## Cavin4 (Caveolae-associated protein 4), Mus musculus [A2AMM0]

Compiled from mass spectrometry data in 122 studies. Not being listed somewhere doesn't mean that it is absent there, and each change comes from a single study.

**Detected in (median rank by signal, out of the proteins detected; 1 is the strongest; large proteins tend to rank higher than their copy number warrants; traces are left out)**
muscle-tendon junction: rank 380 of 3400 (1 study)
left ventricle: rank 460 of 4700 (6 studies, 320 to 780)
muscle: rank 400 of 3500 (3 studies, 240 to 510)
diaphragm: rank 580 of 6100 (1 study)
heart infarct border zone: rank 420 of 2900 (1 study)
right ventricle: rank 560 of 4800 (4 studies, 320 to 660)
heart: rank 480 of 3400 (36 studies, middle half 360 to 600)
flexor digitorum brevis muscle: rank 340 of 1700 (1 study)
heart left ventricle: rank 470 of 2500 (8 studies, middle half 290 to 510)
skeletal muscle: rank 510 of 3000 (18 studies, middle half 430 to 620)
extensor digitorum longus muscle: rank 560 of 3400 (2 studies, 450 to 660)
soleus muscle: rank 570 of 3500 (8 studies, middle half 510 to 600)
gastrocnemius muscle: rank 560 of 3100 (6 studies, 410 to 820)
left atrium: rank 770 of 5300 (2 studies, 650 to 880)
cardiomyocytes: rank 460 of 1600 (4 studies, 440 to 510)
quadriceps muscle: rank 660 of 3100 (3 studies, 660 to 1200)
right atrium: rank 900 of 5500 (2 studies, 760 to 1000)
tibialis anterior muscle: rank 550 of 1900 (4 studies, 490 to 1300)
triceps brachii muscle: rank 570 of 2000 (1 study)
C2C12 myotubes: rank 790 of 3700 (4 studies, 440 to 1400)
skeletal muscle fibers: rank 660 of 1500 (3 studies, 310 to 680)
muscle satellite cells: rank 1200 of 2700 (1 study)
tendon: rank 1600 of 3600 (1 study)
primary myoblasts: rank 1900 of 5000 (2 studies, 1500 to 2300)
C2C12 cells: rank 2100 of 6100 (2 studies, 1500 to 2700)
rectus femoris muscle: rank 1400 of 2700 (1 study)
muscle stem cells: rank 2300 of 5900 (2 studies, 1200 to 3400)
back skin: rank 2100 of 3600 (1 study)
embryonic fibroblasts: rank 3700 of 7300 (8 studies, middle half 3600 to 4300)
tenocytes: rank 3900 of 6200 (1 study)
thoracic aorta: rank 4800 of 7900 (1 study)

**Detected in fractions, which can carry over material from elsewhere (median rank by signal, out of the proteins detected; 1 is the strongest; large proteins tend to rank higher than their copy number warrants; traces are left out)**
heart left ventricle, soluble fraction: rank 280 of 3800 (1 study)
heart, membranes: rank 330 of 3800 (2 studies, 290 to 370)
gastrocnemius muscle, soluble fraction: rank 530 of 4300 (1 study)
heart, decellularized extracellular matrix: rank 440 of 2600 (1 study)
skeletal muscle, soluble fraction: rank 650 of 3100 (1 study)
C2C12 cells, nucleus: rank 1100 of 5800 (1 study)
C2C12 cells, cytoplasm: rank 1900 of 6900 (1 study)

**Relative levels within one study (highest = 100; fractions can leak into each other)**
left ventricle 100, right ventricle 92, left atrium 20, right atrium 15
skeletal muscle 100, muscle-tendon junction 99, tendon 12
heart 100, skeletal muscle 74, bone marrow 1

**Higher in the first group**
sorafenib vs DMSO, in C2C12 mouse myotubes: 1.7-fold (n=3)
Ctu1 knockout vs control, both DMSO, in mouse EPP2 pancreatic cancer cells with doxycycline-induced Cas9: 1.8-fold (n=5)
Elp3 knockout vs control, both DMSO, in mouse EPP2 pancreatic cancer cells with doxycycline-induced Cas9: 2-fold (n=5)
50 nM rapamycin (40 h) vs DMSO in control cells, in mouse EPP2 pancreatic cancer cells with doxycycline-induced Cas9: 1.7-fold (n=5)
ERK inhibitor (24 h) vs DMSO, in primary myoblasts isolated from mouse gastrocnemius muscle and expanded in culture: 8.3-fold (n=3)

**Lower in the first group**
Ssbp1 knockout vs control, in ultrapure mitochondria isolated from hearts of 17-week-old mice: 2.7-fold (n=5)
heterozygous Chchd10 mutant knock-in vs wild type, in heart tissue of mice: 1.4-fold (n=4)
Pkp2 conditional knockout vs control, in right ventricle of mice: 1.4-fold (n=5)
old (20 months) vs young (3 months), in right ventricle of male C57BL/6J mice: 1.5-fold (n=5)

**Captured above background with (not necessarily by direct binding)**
neurofascin-155-TurboID proximity labelling vs no-TurboID control, in streptavidin pull-downs from sternocleidomastoid muscle of biotin-injected mice: quantified only in Nfasc-TurboID (n=2)

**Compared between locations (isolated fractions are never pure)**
left atrium vs left ventricle, in heart tissue of mice: 5-fold lower (n=3)
right atrium vs right ventricle, in heart tissue of mice: 6.1-fold lower (n=3)
tendon vs central muscle, in soleus muscle of mice, dissected into parts: 7.6-fold lower (n=4)
tendon vs muscle-tendon junction, in soleus muscle of mice, dissected into parts: 8.2-fold lower (n=4)

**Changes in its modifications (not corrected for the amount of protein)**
S20 phosphorylation (A2AMM0): HBSS starvation (1 h) vs fed DMEM, in ULK1-re-expressing cells, in ULK1/ULK2 double knockout mouse embryonic fibroblasts: 1.7-fold lower (n=5)
S257 phosphorylation (A2AMM0): ErbB2 knock-in with ERRα knockout vs wild type, in hearts of 15-week-old male FVB mice: 8-fold higher (n=5)